== Tricarboxylate transport protein, mitochondrial (Slc25a1), Rattus norvegicus ==

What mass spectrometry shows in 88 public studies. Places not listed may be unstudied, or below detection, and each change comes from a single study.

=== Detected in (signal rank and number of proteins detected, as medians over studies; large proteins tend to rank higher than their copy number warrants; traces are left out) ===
- colon: #150 of 1800 (1 study)
- cultured neuronal cells: #330 of 6300 (1 study)
- trigeminal ganglion: #410 of 4800 (1 study)
- kidney tubules: #480 of 5900 (1 study)
- spinal cord: #510 of 5500 (4 studies, 360 to 810)
- INS-1E cells: #550 of 6300 (2 studies, 420 to 680)
- glomerulus: #570 of 6200 (1 study)
- primary hepatocytes: #340 of 2200 (1 study)
- atrial cardiomyocytes: #490 of 4400 (1 study)
- PC12 cells: #460 of 3600 (1 study)
- ovary: #410 of 2400 (1 study)
- liver: #490 of 3000 (14 studies, middle half 360 to 590)
- spinal dorsal horn: #420 of 1700 (1 study)
- INS-1 cells: #730 of 5000 (1 study)
- biotube graft: #430 of 1600 (1 study)
- bone marrow mesenchymal stromal cells: #960 of 7300 (1 study)
- C6 cells: #320 of 770 (1 study)
- kidney: #720 of 4000 (6 studies, 620 to 3000)
- cortical neurons: #750 of 3300 (2 studies, 460 to 1000)
- cerebral cortex: #820 of 3900 (1 study)
- NR8383 cells: #1100 of 6000 (1 study)
- oligodendrocyte precursor cells: #860 of 3400 (1 study)
- prostate: #970 of 3900 (1 study)
- lung: #1200 of 5100 (3 studies, 1100 to 1900)
- testis: #970 of 3000 (4 studies, 910 to 2200)
- RCS cells: #1100 of 3400 (1 study)
- INS-1 832/13 cells: #1000 of 3200 (1 study)
- hippocampus: #1300 of 4600 (8 studies, middle half 1200 to 1500)
- cerebellar white matter: #1400 of 4900 (1 study)
- liver microtissues: #590 of 880 (1 study)
- Sertoli cells: #1300 of 4400 (1 study)
- nucleus accumbens: #1500 of 5900 (2 studies, 1500 to 1600)
- medial amygdala: #1400 of 4500 (1 study)
- neurointermediate lobe of pituitary: #1800 of 7400 (2 studies, 1600 to 2000)
- submandibular gland: #1500 of 4700 (1 study)
- frontal cortex: #1700 of 5800 (2 studies, 1200 to 2100)
- cardiomyocyte-neuron co-culture: #1100 of 2500 (1 study)
- blood: #850 of 1400 (1 study)
- heart primordium: #2000 of 7200 (1 study)
- brain: #1300 of 3200 (9 studies, middle half 1200 to 1800)
- R28 cells: #1500 of 4200 (1 study)
- neocortex: #1400 of 3300 (1 study)
- lateral septum: #1500 of 3800 (1 study)
- medial prefrontal cortex: #1700 of 4500 (1 study)
- cardiac fibroblasts: #1500 of 2800 (1 study)
- cochlea: #1300 of 2000 (1 study)
- astrocytes: #1400 of 2200 (2 studies, 480 to 2300)
- primitive heart tube: #2600 of 7100 (1 study)
- heart: #2500 of 5700 (2 studies, 2200 to 2700)
- spermatocytes: #2200 of 4300 (1 study)
- spermatids: #2200 of 4200 (1 study)
- cerebellum molecular layer: #2500 of 5100 (1 study)
- cardiomyocytes: #2300 of 4000 (3 studies, 1600 to 2400)
- thymus: #2400 of 3800 (1 study)
- left atrium: #3300 of 5600 (1 study)
- right atrium: #3400 of 5700 (1 study)
- right ventricle: #3600 of 5300 (1 study)

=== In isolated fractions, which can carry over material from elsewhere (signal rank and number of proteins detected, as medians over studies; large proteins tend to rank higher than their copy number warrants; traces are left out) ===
- INS-1E cells, membranes: #190 of 9300 (1 study)
- INS-1E cells, nucleus: #260 of 9300 (1 study)
- L6 myoblasts, membranes: #310 of 6200 (1 study)
- liver, microsomes: #440 of 5400 (1 study)
- kidney, mitochondria: #190 of 810 (1 study)
- cultured neurons, membranes: #440 of 2300 (1 study)
- hippocampus, synaptosomes: #510 of 2100 (1 study)
- frontal cortex, synaptosomes: #1300 of 6700 (1 study)

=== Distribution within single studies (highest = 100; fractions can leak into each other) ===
- liver 100, kidney 59, testis 40, brain 31, down to spleen 4
- kidney 100, lung 75, testis 64
- liver 100, kidney 64, brain 44, testis 44
- fractions of INS-1E cells: nucleus 100, membranes 92, whole 40, cytoplasm 1

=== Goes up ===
- angiotumoroids of primary rat breast tumor cells co-cultured with adipose-derived microvascular fragments in low-attachment culture vs spheroids of rat adipose-derived microvascular fragments grown in low-attachment culture; angiotumoroid (tumor cells plus microvascular fragments) vs microvascular fragment spheroid: 2-fold (n=4)
- neonatal rat ventricular myocytes in culture; Tbx18 transduction vs GFP transduction: 1.5-fold (n=5)

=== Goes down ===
- membrane-enriched fraction of rat L6 myoblast cell line differentiated into myotubes; 3 days of differentiation vs undifferentiated myoblasts: 1.6-fold (n=3)
- membrane-enriched fraction of rat L6 myoblast cell line differentiated into myotubes; 7-day myotubes vs undifferentiated myoblasts: 2.1-fold (n=3)

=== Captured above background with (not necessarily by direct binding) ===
- immunoprecipitates from cultured rat cardiomyocytes; vinculin pull-down vs IgG control: quantified only in Vinculin IP (n=3)

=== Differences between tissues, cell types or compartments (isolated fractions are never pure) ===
- Rattus norvegicus; brain vs liver: 2.4-fold lower (n=3)
- Rattus norvegicus INS-1E cells; cytoplasm vs total lysate: 110-fold lower (n=3)
- Rattus norvegicus INS-1E cells; membrane fraction vs total lysate: 1.9-fold higher (n=3)
- Rattus norvegicus INS-1E cells; nucleus vs total lysate: 2.4-fold higher (n=3)
- Rattus norvegicus; kidney vs lung: 2.7-fold higher (n=8, technical repeats)
- Rattus norvegicus; liver vs brain: 3.1-fold higher (n=8, technical repeats)
- Rattus norvegicus; testis vs liver, both fresh frozen: 3.4-fold lower (n=4)
- Rattus norvegicus; testis vs kidney: 1.5-fold lower (n=4)
- Rattus norvegicus; testis vs liver: 2.1-fold lower (n=3)